# Putative large ribosomal subunit protein eL32' (Rpl32-ps) in Mus musculus [P17932]

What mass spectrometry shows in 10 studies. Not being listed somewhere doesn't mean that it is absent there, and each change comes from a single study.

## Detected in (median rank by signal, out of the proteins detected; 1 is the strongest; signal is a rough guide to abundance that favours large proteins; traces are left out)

  skin; #2300 of 5100 (2 studies, 220 to 4400)
  kidney glomerulus; #3600 of 8800 (1 study)
  colon (Mus musculus with Citrobacter rodentium); #2700 of 4700 (1 study)
  kidney; #4000 of 7400 (3 studies, 920 to 5500)
  liver; #3900 of 6900 (2 studies, 2900 to 5000)
  spleen; #5100 of 8300 (2 studies, 3800 to 6300)

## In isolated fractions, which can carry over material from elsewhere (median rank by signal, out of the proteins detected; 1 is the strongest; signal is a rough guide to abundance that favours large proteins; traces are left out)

  liver, membranes; #780 of 3500 (1 study)

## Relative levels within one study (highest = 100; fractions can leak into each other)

  paw skin 100, dorsal spinal cord 13, dorsal root ganglion 7

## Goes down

  4 weeks vs 1 week of age — brain of C57BL/6J mice — 1.7× (n=9)